## Proteins in exosomes released by human MCF7 breast cancer cells (rows 1–170 of 341)

MCF7 is an estrogen receptor-positive human breast cancer line, grouped in this study with the luminal A subtype. Exosomes were collected from medium conditioned for 96 hours with serum depleted of bovine vesicles. They were isolated by differential ultracentrifugation: a 20,000 g spin and 0.22 µm filtration removed larger particles, and a washed 100,000 g pellet was kept. Proteins were quantified by label-free SWATH data-independent acquisition.

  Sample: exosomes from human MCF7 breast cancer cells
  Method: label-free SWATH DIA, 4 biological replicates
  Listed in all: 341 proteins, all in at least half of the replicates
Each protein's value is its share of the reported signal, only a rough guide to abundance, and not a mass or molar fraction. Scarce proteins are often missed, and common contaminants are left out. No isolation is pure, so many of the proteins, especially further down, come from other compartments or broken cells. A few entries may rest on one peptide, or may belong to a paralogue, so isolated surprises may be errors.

1. H4C1, Histone H4 [P62805]  12%, usual location: nucleus and chromosome
2. H2BC18, Histone H2B type 2-F [Q5QNW6]  9.5%, usual location: nucleus and chromosome
3. H2BC11, Histone H2B type 1-J [P06899]  5.3%, usual location: nucleus and chromosome
4. H2AX, Histone H2AX [P16104]  4.6%, usual location: nucleus and chromosome
5. CD9, CD9 antigen [P21926]  4.2%, usual location: cell membrane and membrane
6. H2AC18, Histone H2A type 2-A [Q6FI13]  3.7%, usual location: nucleus and chromosome
7. H2AC6, Histone H2A type 1-C [Q93077]  3.2%, usual location: nucleus and chromosome
8. SDCBP, Syntenin-1 [O00560]  2.4%, usual location: cell junction and focal adhesion
9. CLTC, Clathrin heavy chain 1 [Q00610]  2.1%, usual location: cytoplasmic vesicle membrane and membrane
10. CD81, CD81 antigen [P60033]  2.1%, usual location: cell membrane and basolateral cell membrane
11. ATP1A1, Sodium/potassium-transporting ATPase subunit alpha-1 [P05023]  2%, usual location: cell membrane and basolateral cell membrane
12. RAP1B, Ras-related protein Rap-1b [P61224]  1.7%, usual location: cell membrane and cytoplasm
13. PTGFRN, Prostaglandin F2 receptor negative regulator [Q9P2B2]  1.7%, usual location: endoplasmic reticulum and Golgi
14. SLC3A2, Amino acid transporter heavy chain SLC3A2 [P08195]  1.4%, usual location: apical cell membrane and cell membrane
15. SLC1A5, Neutral amino acid transporter B(0) [Q15758]  1.2%, usual location: cell membrane and melanosome
16. TACSTD2, Tumor-associated calcium signal transducer 2 [P09758]  1%, usual location: membrane
17. ARRDC1, Arrestin domain-containing protein 1 [Q8N5I2]  1%, usual location: cell membrane
18. BANF1, Barrier-to-autointegration factor [O75531]  1%, usual location: nucleus and chromosome
19. TUBA1B, Tubulin alpha-1B chain [P68363]  1%, usual location: cytoplasm and cytoskeleton
20. IGSF8, Immunoglobulin superfamily member 8 [Q969P0]  1%, usual location: cell membrane
21. GAPDH, Glyceraldehyde-3-phosphate dehydrogenase [P04406]  0.99%, usual location: cytoplasm and cytosol
22. ANXA2, Annexin A2 [P07355]  0.95%, usual location: secreted and extracellular space
23. ITGB1, Integrin beta-1 [P05556]  0.89%, usual location: cell membrane and cell projection
24. CFL1, Cofilin-1 [P23528]  0.78%, usual location: nucleus and cytoplasm
25. ANXA5, Annexin A5 [P08758]  0.76%
26. HSPA8, Heat shock cognate 71 kDa protein [P11142]  0.72%, usual location: cytoplasm and melanosome
27. PDCD6IP, Programmed cell death 6-interacting protein [Q8WUM4]  0.71%, usual location: cytoplasm and cytosol
28. ENO1, Alpha-enolase [P06733]  0.69%, usual location: cytoplasm and cell membrane
29. PKM, Pyruvate kinase PKM [P14618]  0.67%, usual location: cytoplasm and nucleus
30. EPCAM, Epithelial cell adhesion molecule [P16422]  0.67%, usual location: lateral cell membrane and cell junction
31. H1-2, Histone H1.2 [P16403]  0.63%, usual location: nucleus and chromosome
32. ALDOA, Fructose-bisphosphate aldolase A [P04075]  0.63%, usual location: cytoplasm and myofibril
33. FASN, Fatty acid synthase [P49327]  0.61%, usual location: cytoplasm and melanosome
34. TSG101, Tumor susceptibility gene 101 protein [Q99816]  0.59%, usual location: cytoplasm and early endosome membrane
35. ITGAV, Integrin alpha-V [P06756]  0.55%, usual location: cell membrane and cell junction
36. EEF1A1, Elongation factor 1-alpha 1 [P68104]  0.51%, usual location: cytoplasm and nucleus
37. IGSF3, Immunoglobulin superfamily member 3 [O75054]  0.47%, usual location: membrane
38. RAB1B, Ras-related protein Rab-1B [Q9H0U4]  0.46%, usual location: cytoplasm and membrane
39. PPIA, Peptidyl-prolyl cis-trans isomerase A [P62937]  0.45%, usual location: cytoplasm and secreted
40. FLNA, Filamin-A [P21333]  0.44%, usual location: cytoplasm and cell cortex
41. H2AZ1, Histone H2A.Z [P0C0S5]  0.43%, usual location: nucleus and chromosome
42. TPBG, Trophoblast glycoprotein [Q13641]  0.42%, usual location: cell membrane
43. ITGB3, Integrin beta-3 [P05106]  0.38%, usual location: cell membrane and cell projection
44. ABCC4, ATP-binding cassette sub-family C member 4 [O15439]  0.37%, usual location: basolateral cell membrane and apical cell membrane
45. YWHAZ, 14-3-3 protein zeta/delta [P63104]  0.37%, usual location: cytoplasm and melanosome
46. NRAS, GTPase NRas [P01111]  0.37%, usual location: cell membrane and Golgi
47. RAC1, Ras-related C3 botulinum toxin substrate 1 [P63000]  0.37%, usual location: cell membrane and melanosome
48. THBS1, Thrombospondin-1 [P07996]  0.36%, usual location: secreted and cell surface
49. GNB2, Guanine nucleotide-binding protein G(I)/G(S)/G(T) subunit beta-2 [P62879]  0.34%, usual location: cytoplasm and perinuclear region
50. LGALS3BP, Galectin-3-binding protein [Q08380]  0.34%, usual location: secreted and extracellular space
51. SERINC5, Serine incorporator 5 [Q86VE9]  0.33%, usual location: cell membrane and cytoplasm
52. MACROH2A1, Core histone macro-H2A.1 [O75367]  0.33%, usual location: nucleus and chromosome
53. S100A16, Protein S100-A16 [Q96FQ6]  0.31%, usual location: nucleus and nucleolus
54. STOM, Stomatin [P27105]  0.31%, usual location: cell membrane and cytoplasm
55. ANXA6, Annexin A6 [P08133]  0.31%, usual location: cytoplasm and melanosome
56. ITGA3, Integrin alpha-3 [P26006]  0.3%, usual location: cell membrane and cell projection
57. PGK1, Phosphoglycerate kinase 1 [P00558]  0.29%, usual location: cytoplasm and cytosol
58. F10, Coagulation factor X [P00742]  0.28%, usual location: secreted
59. HSPA1B, Heat shock 70 kDa protein 1B [P0DMV9]  0.28%, usual location: cytoplasm and cytoskeleton
60. ITGA2, Integrin alpha-2 [P17301]  0.28%, usual location: membrane
61. GNB1, Guanine nucleotide-binding protein G(I)/G(S)/G(T) subunit beta-1 [P62873]  0.28%
62. PFN1, Profilin-1 [P07737]  0.28%, usual location: cytoplasm and cytoskeleton
63. MFGE8, Lactadherin [Q08431]  0.27%, usual location: membrane and secreted
64. JUP, Junction plakoglobin [P14923]  0.27%, usual location: cell junction and adherens junction
65. CDC42, Cell division control protein 42 homolog [P60953]  0.26%, usual location: cell membrane and cytoplasm
66. RAB7A, Ras-related protein Rab-7a [P51149]  0.25%, usual location: cytoplasmic vesicle and phagosome membrane
67. RAB11B, Ras-related protein Rab-11B [Q15907]  0.24%, usual location: recycling endosome membrane and cytoplasmic vesicle
68. S100A11, Protein S100-A11 [P31949]  0.23%, usual location: cytoplasm and nucleus
69. H2BC19P, Putative histone H2B type 2-D [Q6DRA6]  0.23%, usual location: nucleus and chromosome
70. MUC5AC, Mucin-5AC [P98088]  0.23%, usual location: secreted
71. HSPB1, Heat shock protein beta-1 [P04792]  0.22%, usual location: cytoplasm and nucleus
72. ANXA11, Annexin A11 [P50995]  0.22%, usual location: cytoplasm and melanosome
73. GNAI2, Guanine nucleotide-binding protein G(i) subunit alpha-2 [P04899]  0.22%, usual location: cytoplasm and cytoskeleton
74. G6PD, Glucose-6-phosphate 1-dehydrogenase [P11413]  0.22%, usual location: cytoplasm and cytosol
75. ADAM10, Disintegrin and metalloproteinase domain-containing protein 10 [O14672]  0.22%, usual location: cell membrane and Golgi
76. AGRN, Agrin [O00468]  0.22%, usual location: secreted and extracellular space
77. VCP, Transitional endoplasmic reticulum ATPase [P55072]  0.22%, usual location: cytoplasm and cytosol
78. CPNE3, Copine-3 [O75131]  0.22%, usual location: nucleus and cytoplasm
79. STXBP3, Syntaxin-binding protein 3 [O00186]  0.21%, usual location: cytoplasm and cytosol
80. LDHA, L-lactate dehydrogenase A chain [P00338]  0.21%, usual location: cytoplasm
81. CA12, Carbonic anhydrase 12 [O43570]  0.21%, usual location: membrane and cell membrane
82. H1-5, Histone H1.5 [P16401]  0.21%, usual location: nucleus and chromosome
83. GNAS, Guanine nucleotide-binding protein G(s) subunit alpha isoforms XLas [Q5JWF2]  0.2%, usual location: cell membrane and apical cell membrane
84. TUBB, Tubulin beta chain [P07437]  0.19%, usual location: cytoplasm and cytoskeleton
85. S100A14, Protein S100-A14 [Q9HCY8]  0.18%, usual location: cytoplasm
86. EHD1, EH domain-containing protein 1 [Q9H4M9]  0.18%, usual location: recycling endosome membrane and early endosome membrane
87. PRDX1, Peroxiredoxin-1 [Q06830]  0.18%, usual location: cytoplasm and melanosome
88. EEF2, Elongation factor 2 [P13639]  0.17%, usual location: cytoplasm and nucleus
89. NIBAN2, Protein Niban 2 [Q96TA1]  0.17%, usual location: cytoplasm and cytosol
90. LSR, Lipolysis-stimulated lipoprotein receptor [Q86X29]  0.17%, usual location: cell membrane and cell junction
91. IQGAP1, Ras GTPase-activating-like protein IQGAP1 [P46940]  0.17%, usual location: cell membrane and nucleus
92. APOE, Apolipoprotein E [P02649]  0.16%, usual location: secreted and extracellular space
93. NT5E, 5'-nucleotidase [P21589]  0.15%, usual location: cell membrane
94. CD59, CD59 glycoprotein [P13987]  0.14%, usual location: cell membrane and secreted
95. VPS37C, Vacuolar protein sorting-associated protein 37C [A5D8V6]  0.13%, usual location: late endosome membrane
96. ATP1B1, Sodium/potassium-transporting ATPase subunit beta-1 [P05026]  0.13%, usual location: cell membrane and apical cell membrane
97. GDI2, Rab GDP dissociation inhibitor beta [P50395]  0.13%, usual location: cytoplasm and membrane
98. MUC1, Mucin-1 [P15941]  0.13%, usual location: apical cell membrane and secreted
99. CLIC1, Chloride intracellular channel protein 1 [O00299]  0.13%, usual location: nucleus and cytoplasm
100. DIP2B, Disco-interacting protein 2 homolog B [Q9P265]  0.13%, usual location: cell projection and dendrite
101. GNA13, Guanine nucleotide-binding protein subunit alpha-13 [Q14344]  0.12%, usual location: cell membrane and melanosome
102. ARF6, ADP-ribosylation factor 6 [P62330]  0.12%, usual location: cytoplasm and cytosol
103. TPI1, Triosephosphate isomerase [P60174]  0.12%, usual location: cytoplasm
104. SLC7A2, Cationic amino acid transporter 2 [P52569]  0.12%, usual location: cell membrane
105. GNAI3, Guanine nucleotide-binding protein G(i) subunit alpha-3 [P08754]  0.12%, usual location: cytoplasm and cell membrane
106. TFRC, Transferrin receptor protein 1 [P02786]  0.11%, usual location: cell membrane and melanosome
107. ANXA4, Annexin A4 [P09525]  0.11%, usual location: zymogen granule membrane
108. SLC2A1, Solute carrier family 2, facilitated glucose transporter member 1 [P11166]  0.11%, usual location: cell membrane and melanosome
109. VPS4A, Vacuolar protein sorting-associated protein 4A [Q9UN37]  0.11%, usual location: late endosome membrane and midbody
110. ITGB5, Integrin beta-5 [P18084]  0.11%, usual location: cell membrane
111. RAP2C, Ras-related protein Rap-2c [Q9Y3L5]  0.1%, usual location: cytoplasm and recycling endosome membrane
112. RHOA, Transforming protein RhoA [P61586]  0.1%, usual location: cell membrane and cytoplasm
113. DSTN, Destrin [P60981]  0.1%
114. BSG, Basigin [P35613]  0.1%, usual location: melanosome and cell membrane
115. TNC, Tenascin [P24821]  0.097%, usual location: secreted and extracellular space
116. GPRC5A, Retinoic acid-induced protein 3 [Q8NFJ5]  0.096%, usual location: cell membrane and cytoplasmic vesicle membrane
117. RAB27B, Ras-related protein Rab-27B [O00194]  0.095%, usual location: membrane and late endosome
118. EZR, Ezrin [P15311]  0.092%, usual location: apical cell membrane and cell projection
119. MYL6, Myosin light polypeptide 6 [P60660]  0.091%
120. UBA52, Ubiquitin-ribosomal protein eL40 fusion protein [P62987]  0.091%, usual location: cytoplasm and nucleus
121. H3-4, Histone H3.1t [Q16695]  0.089%, usual location: nucleus and chromosome
122. ANXA7, Annexin A7 [P20073]  0.085%
123. ARF1, ADP-ribosylation factor 1 [P84077]  0.083%, usual location: Golgi and synapse
124. PRDX2, Peroxiredoxin-2 [P32119]  0.083%, usual location: cytoplasm
125. CD44, CD44 antigen [P16070]  0.083%, usual location: cell membrane and cell projection
126. EEF1A2, Elongation factor 1-alpha 2 [Q05639]  0.082%, usual location: endoplasmic reticulum
127. NME2, Nucleoside diphosphate kinase B [P22392]  0.081%, usual location: cytoplasm and cell projection
128. CTNNA1, Catenin alpha-1 [P35221]  0.08%, usual location: cytoplasm and cytoskeleton
129. FAM234A, Protein FAM234A [Q9H0X4]  0.077%, usual location: membrane
130. HSP90AB1, Heat shock protein HSP 90-beta [P08238]  0.077%, usual location: cytoplasm and melanosome
131. NHERF1, Na(+)/H(+) exchange regulatory cofactor NHE-RF1 [O14745]  0.076%, usual location: cytoplasm and apical cell membrane
132. LAMP2, Lysosome-associated membrane glycoprotein 2 [P13473]  0.075%, usual location: lysosome and endosome membrane
133. SLC44A2, Choline transporter-like protein 2 [Q8IWA5]  0.075%, usual location: cell membrane and mitochondrion
134. MARCKSL1, MARCKS-related protein [P49006]  0.073%, usual location: cytoplasm and cytoskeleton
135. GPI, Glucose-6-phosphate isomerase [P06744]  0.072%, usual location: cytoplasm and secreted
136. KIF23, Kinesin-like protein KIF23 [Q02241]  0.072%, usual location: nucleus and cytoplasm
137. ANXA1, Annexin A1 [P04083]  0.071%, usual location: nucleus and cytoplasm
138. MVB12A, Multivesicular body subunit 12A [Q96EY5]  0.07%, usual location: cytoplasm and nucleus
139. SCARB1, Scavenger receptor class B member 1 [Q8WTV0]  0.069%, usual location: cell membrane and membrane
140. CLDN3, Claudin-3 [O15551]  0.068%, usual location: cell junction and tight junction
141. CCT5, T-complex protein 1 subunit epsilon [P48643]  0.067%, usual location: cytoplasm and cytoskeleton
142. RRAS, Ras-related protein R-Ras [P10301]  0.067%, usual location: cell membrane
143. HSPD1, 60 kDa heat shock protein, mitochondrial [P10809]  0.064%, usual location: mitochondrion
144. ITGA6, Integrin alpha-6 [P23229]  0.061%, usual location: cell membrane
145. HRAS, GTPase HRas [P01112]  0.061%, usual location: cell membrane and Golgi
146. CTNND1, Catenin delta-1 [O60716]  0.061%, usual location: cell junction and adherens junction
147. AGR2, Anterior gradient protein 2 homolog [O95994]  0.061%, usual location: secreted and endoplasmic reticulum
148. CYFIP1, Cytoplasmic FMR1-interacting protein 1 [Q7L576]  0.058%, usual location: cytoplasm and perinuclear region
149. TTYH3, Protein tweety homolog 3 [Q9C0H2]  0.058%, usual location: cell membrane
150. YWHAQ, 14-3-3 protein theta [P27348]  0.058%, usual location: cytoplasm
151. F11R, Junctional adhesion molecule A [Q9Y624]  0.058%, usual location: cell junction and tight junction
152. GNA11, Guanine nucleotide-binding protein subunit alpha-11 [P29992]  0.057%, usual location: cell membrane and cytoplasm
153. TSPAN15, Tetraspanin-15 [O95858]  0.057%, usual location: cell membrane and late endosome membrane
154. HSP90AA1, Heat shock protein HSP 90-alpha [P07900]  0.056%, usual location: nucleus and cytoplasm
155. RAB5C, Ras-related protein Rab-5C [P51148]  0.056%, usual location: cell membrane and early endosome membrane
156. STIM2, Stromal interaction molecule 2 [Q9P246]  0.054%, usual location: endoplasmic reticulum
157. CAPZA1, F-actin-capping protein subunit alpha-1 [P52907]  0.053%, usual location: cytoplasm and cytoskeleton
158. VPS37B, Vacuolar protein sorting-associated protein 37B [Q9H9H4]  0.052%, usual location: late endosome membrane
159. ILK, Scaffold protein ILK [Q13418]  0.051%, usual location: cell junction and focal adhesion
160. PSMA2, Proteasome subunit alpha type-2 [P25787]  0.051%, usual location: cytoplasm and nucleus
161. KRT18, Keratin, type I cytoskeletal 18 [P05783]  0.049%, usual location: nucleus and cytoplasm
162. CD47, Leukocyte surface antigen CD47 [Q08722]  0.049%, usual location: cell membrane
163. BASP1, Brain acid soluble protein 1 [P80723]  0.049%, usual location: cell membrane and cell projection
164. TSPAN14, Tetraspanin-14 [Q8NG11]  0.048%, usual location: cell membrane
165. PSMA5, Proteasome subunit alpha type-5 [P28066]  0.048%, usual location: cytoplasm and nucleus
166. RAP2B, Ras-related protein Rap-2b [P61225]  0.047%, usual location: recycling endosome membrane
167. RAB8A, Ras-related protein Rab-8A [P61006]  0.047%, usual location: cell membrane and Golgi
168. PSMA6, Proteasome subunit alpha type-6 [P60900]  0.047%, usual location: cytoplasm and nucleus
169. C3, Complement C3 [P01024]  0.046%, usual location: secreted and cell surface
170. TOP1, DNA topoisomerase 1 [P11387]  0.046%, usual location: nucleus and nucleolus

Classic small-vesicle markers rank high, including the tetraspanins CD9 and CD81, syntenin-1 (SDCBP), ALIX (PDCD6IP), TSG101 and ARRDC1. Core histones dominate the top of the list, which is common in ultracentrifuge pellets and may partly reflect co-pelleted chromatin rather than vesicle cargo. Epithelial surface proteins such as EPCAM and TACSTD2 (TROP2) fit the luminal origin of the cells.